Title: Blood plasma proteome of naive TCRα-deficient mice

Heparinised plasma was taken from uninfected mice lacking the T-cell receptor alpha chain. Without this chain the mice have no conventional αβ T cells. These animals were the naive controls for a systemic Candida albicans sepsis model used to study how T cells influence neutrophil fate.

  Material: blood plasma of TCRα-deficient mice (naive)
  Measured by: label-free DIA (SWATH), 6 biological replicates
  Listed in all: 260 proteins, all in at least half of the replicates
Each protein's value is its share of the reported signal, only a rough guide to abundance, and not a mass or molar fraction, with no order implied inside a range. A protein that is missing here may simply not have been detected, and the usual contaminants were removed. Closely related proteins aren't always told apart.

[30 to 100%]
Albumin (Alb).

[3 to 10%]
Apolipoprotein A-I (Apoa1); Hemoglobin subunit beta-2 (Hbb-b2); GLOBIN domain-containing protein (Hbb-bs); Hemopexin (Hpx); Serotransferrin (Tf).

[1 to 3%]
Alpha-2-HS-glycoprotein (Ahsg); Apolipoprotein A-II (Apoa2); Complement C3 (C3); Carboxylesterase 1C (Ces1c); Fibrinogen alpha chain (Fga); Fibrinogen beta chain (Fgb); Fibrinogen gamma chain (Fgg); Hemoglobin subunit alpha (Hba); Kininogen-1 (Kng1); Pregnancy zone protein (Pzp); Alpha-1-antitrypsin 1-2 (Serpina1b).
Alpha-1-antitrypsin 1-4 (Serpina1d); Serine protease inhibitor A3K (Serpina3k).

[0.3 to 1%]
Apolipoprotein A-IV (Apoa4); Beta-2-glycoprotein 1 (Apoh); Carboxylic ester hydrolase (Ces1b); Ceruloplasmin (Cp); C-reactive protein (Crp); Vitamin D-binding protein (Gc); Immunoglobulin heavy constant gamma 2B (Ighg2b); Immunoglobulin heavy constant mu (Ighm); Murinoglobulin-1 (Mug1); Ig gamma-2A chain C region secreted form (P01864); Plasminogen (Plg); Alpha-1-antitrypsin 1-1 (Serpina1a/Serpina1b/Serpina1c/…); Alpha-1-antitrypsin 1-3 (Serpina1c); Alpha-1-antitrypsin 1-5 (Serpina1e); Serine protease inhibitor A3M (Serpina3m); Antithrombin-III (Serpinc1).

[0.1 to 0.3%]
Alpha-1B-glycoprotein (A1bg); Afamin (Afm); Protein AMBP (Ambp); Apolipoprotein C-I (Apoc1); Apolipoprotein C-II (Apoc2); Apolipoprotein C-III (Apoc3); Apolipoprotein E (Apoe); Beta-2-microglobulin (B2m); Complement factor B (Cfb); Complement factor D (Cfd); Complement factor H (Cfh); Complement factor I (Cfi); Clusterin (Clu); Carboxypeptidase N subunit 2 (Cpn2).
Prothrombin (F2); Fetuin-B (Fetub); Glutathione peroxidase 3 (Gpx3); Gelsolin (Gsn); Haptoglobin (Hp); Histidine-rich glycoprotein (Hrg); Ig gamma-1 chain C region, membrane-bound form (Ighg1); Immunoglobulin heavy constant gamma 2C (Ighg2c); Immunoglobulin kappa constant (Igkc); Immunoglobulin kappa chain variable 6-17 (Igkv6-17); Inhibitor of carbonic anhydrase (Inhca); Inter-alpha-trypsin inhibitor heavy chain H2 (Itih2); Inter alpha-trypsin inhibitor, heavy chain 4 (Itih4); LRRCT domain-containing protein (Lrg1).
Alpha-1-acid glycoprotein 1 (Orm1); Ig kappa chain V-V region HP R16.7 (P01644); Ig gamma-3 chain C region (P03987); Serum paraoxonase/arylesterase 1 (Pon1); Corticosteroid-binding globulin (Serpina6); Alpha-2-antiplasmin (Serpinf2); Vitronectin (Vtn).

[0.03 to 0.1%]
Adiponectin (Adipoq); Angiotensinogen (Agt); Apolipoprotein B-100 (Apob); Apolipoprotein C-IV (Apoc4); Apolipoprotein D (Apod); Apolipoprotein M (Apom); Zinc-alpha-2-glycoprotein (Azgp1); Complement C1q subcomponent subunit A (C1qa); Complement C1q subcomponent subunit B (C1qb); Complement C1q subcomponent subunit C (C1qc); Complement C4-B (C4b); C4b-binding protein (C4bpa); Complement C5 (C5); Complement component C8 alpha chain (C8a); Complement component C9 (C9); CD5 antigen-like (Cd5l); Properdin (Cfp); Carboxypeptidase N catalytic chain (Cpn1); Epidermal growth factor receptor (Egfr); Coagulation factor X (F10); Coagulation factor XII (F12); Coagulation factor XIII A chain (F13a1); Coagulation factor XIII B chain (F13b); Fibronectin (Fn1); Predicted gene 7298 (Gm7298); Phosphatidylinositol-glycan-specific phospholipase D (Gpld1); H-2 class I histocompatibility antigen, Q10 alpha chain (H2-Q10); Immunoglobulin heavy constant alpha (Igha).
Ig-like domain-containing protein (Ighv5-17); Ig-like domain-containing protein (Ighv6-3); Ig-like domain-containing protein (Igkv1-135); Immunoglobulin kappa chain variable 12-41 (Igkv12-41); Ig-like domain-containing protein (Igkv5-39); Ig-like domain-containing protein (Igkv6-15); Ig-like domain-containing protein (Igkv6-32); Ig-like domain-containing protein (Igkv8-24); Inter-alpha-trypsin inhibitor heavy chain H1 (Itih1); Inter-alpha-trypsin inhibitor heavy chain H3 (Itih3); Immunoglobulin J chain (Jchain); Plasma kallikrein (Klkb1); HMW kininogen-II (Kng2); Phosphatidylcholine-sterol acyltransferase (Lcat); Leukemia inhibitory factor receptor (Lifr); Lumican (Lum); Mannose-binding protein A (Mbl1); Mannose-binding protein C (Mbl2); Major urinary protein 17 (Mup17/Mup2); Alpha-1-acid glycoprotein 2 (Orm2); Ig kappa chain V-II region 26-10 (P01631); Ig kappa chain V-V region L6 (P01638); Ig heavy chain V-III region A4 (P01796); Ig lambda-1 chain C region (P01843); Ig heavy chain V region AC38 205.12 (P06330); N-acetylmuramoyl-L-alanine amidase (Pglyrp2); SCY domain-containing protein (Ppbp); Sulfhydryl oxidase 1 (Qsox1).
Retinol-binding protein 4 (Rbp4); Serum amyloid A-4 protein (Saa4); Selenoprotein P (Selenop); Serine protease inhibitor A3N (Serpina3n); Heparin cofactor 2 (Serpind1); Plasma protease C1 inhibitor (Serping1).

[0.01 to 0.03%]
Actin, aortic smooth muscle (Acta2); Actin, cytoplasmic 1 (Actb/Actg1); Serum amyloid P-component (Apcs); Apolipoprotein N (Apon); Complement C1r-A subcomponent (C1ra); Complement C1s-1 subcomponent (C1s1); Complement C1s-1 subcomponent (C1s2/C1s1); Complement C2 (C2); Complement component C8 beta chain (C8b); Complement component C8 gamma chain (C8g); Carbonic anhydrase 2 (Ca2); Carboxypeptidase B2 (Cpb2); Carboxypeptidase Q (Cpq); Macrophage colony-stimulating factor 1 receptor (Csf1r); Cathepsin B (Ctsb); Extracellular matrix protein 1 (Ecm1); Fibulin-1 (Fbln1); Ficolin-1 (Fcn1); Ig-like domain-containing protein (Gm43218); Hepatocyte growth factor activator serine protease (Hgfac).
Insulin-like growth factor 1 (Igf1); Insulin-like growth factor-binding protein complex acid labile subunit (Igfals); Ig-like domain-containing protein (Ighv1-62-2); Ig-like domain-containing protein (Ighv14-2); Ig-like domain-containing protein (Ighv3-1); Ig-like domain-containing protein (Ighv4-1); Ig-like domain-containing protein (Ighv5-16); Ig-like domain-containing protein (Ighv6-6); Ig-like domain-containing protein (Ighv7-1); Ig-like domain-containing protein (Igkv12-46); Ig-like domain-containing protein (Igkv13-84); Ig-like domain-containing protein (Igkv4-57); Immunoglobulin kappa variable 5-48 (Igkv5-48); Ig-like domain-containing protein (Igkv6-13); Ig-like domain-containing protein (Igkv8-28); Immunoglobulin kappa chain variable 9-120 (Igkv9-120); Ig-like domain-containing protein (Igkv9-124); Ig lambda-2 chain C region (Iglc2); Interleukin-1 receptor accessory protein (Il1rap); Mannan-binding lectin serine protease 1 (Masp1).
Mannan-binding lectin serine protease 2 (Masp2); Maltase-glucoamylase (Mgam); Ig kappa chain V-II region 7S34.1 (P01630); Ig kappa chain V-V region MOPC 149 (P01636); Ig heavy chain V region 102 (P01750); Ig heavy chain V region X44 (P01807); Platelet factor 4 (Pf4); Peptidase inhibitor 16 (Pi16); Phospholipid transfer protein (Pltp); Vitamin K-dependent protein C (Proc); Vitamin K-dependent protein Z (Proz); Protein Z-dependent protease inhibitor (Serpina10); Pigment epithelium-derived factor (Serpinf1); Secreted phosphoprotein 24 (Spp2); Thrombospondin-1 (Thbs1); Transthyretin (Ttr).

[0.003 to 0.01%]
Alpha-2-macroglobulin-P (A2m); Anaphylatoxin-like domain-containing protein (AI182371); Betaine--homocysteine S-methyltransferase 1 (Bhmt); Flavin reductase (NADPH) (Blvrb); Complement component C6 (C6); Complement component C7 (C7); Carbonic anhydrase 1 (Ca1); Chymotrypsin-like elastase family member 1 (Cela1); Tetranectin (Clec3b); EGF-containing fibulin-like extracellular matrix protein 1 (Efemp1); Coagulation factor V (F5); Fatty acid-binding protein, adipocyte (Fabp4); Predicted gene 4788 (Gm4788); Platelet glycoprotein Ib alpha chain (Gp1ba); Glutathione peroxidase 1 (Gpx1); Ig-like domain-containing protein (H2-Q4); Heat shock cognate 71 kDa protein (Hspa8); Ig-like domain-containing protein (Ighv1-11); Immunoglobulin heavy variable 1-15 (Ighv1-15); Ig-like domain-containing protein (Ighv1-81); Ig-like domain-containing protein (Ighv11-1); Ig-like domain-containing protein (Ighv5-12); Ig-like domain-containing protein (Ighv7-3); Ig-like domain-containing protein (Ighv9-3); Ig-like domain-containing protein (Igkv14-126); Ig-like domain-containing protein (Igkv16-104).
Ig-like domain-containing protein (Igkv4-53); Ig-like domain-containing protein (Igkv8-19); Ig-like domain-containing protein (Igkv8-27); Ig-like domain-containing protein (Igkv8-30); Lactotransferrin (Ltf); Hepatocyte growth factor-like protein (Mst1); Major urinary protein 2 (Mup2); Ig kappa chain V-VI region XRPC 44 (P01675); Ig heavy chain V regions TEPC 15/S107/HPCM1/HPCM2/HPCM3 (P01787); Ig alpha chain C region (P01878); Pyruvate kinase PKM (Pkm); Periostin (Postn); Peroxiredoxin-2 (Prdx2); Vitamin K-dependent protein S (Pros1); Prosaposin (Psap); Extracellular superoxide dismutase [Cu-Zn] (Sod3); Transcobalamin-2 (Tcn2).

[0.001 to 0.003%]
Alcohol dehydrogenase 1 (Adh1); Fructose-bisphosphate aldolase B (Aldob); Alpha-amylase 1 (Amy1); Pancreatic alpha-amylase 2a5 (Amy2a5); Biotinidase (Btd); Complement factor H-related 1 (Cfhr1); Elongation factor 1-alpha 1 (Eef1a1); Coagulation factor VII (F7); Coagulation factor IX (F9); Glyceraldehyde-3-phosphate dehydrogenase (Gapdh); Ig-like domain-containing protein (Ighv1-12); Ig-like domain-containing protein (Ighv1-47); Ig-like domain-containing protein (Ighv10-3); Ig-like domain-containing protein (Ighv2-5); Ig-like domain-containing protein (Ighv9-1); Ig-like domain-containing protein (Igkv4-63); Interleukin-18-binding protein (Il18bp); Lipopolysaccharide-binding protein (Lbp); Mannosyl-oligosaccharide 1,2-alpha-mannosidase IA (Man1a1); Profilin-1 (Pfn1); Platelet-activating factor acetylhydrolase (Pla2g7); Peptidyl-prolyl cis-trans isomerase A (Ppia); Peroxiredoxin-1 (Prdx1); Resistin-like gamma (Retnlg); Ribonuclease 4 (Rnase4); Superoxide dismutase [Cu-Zn] (Sod1); Thioredoxin (Txn).

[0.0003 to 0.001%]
2-iminobutanoate/2-iminopropanoate deaminase (Rida); Transferrin receptor protein 1 (Tfrc).

The list is a standard mouse plasma profile, led by albumin, apolipoprotein A-I, transferrin and haemoglobin chains, with the serpins, complement C3 and immunoglobulins. Adiponectin is detected at low level.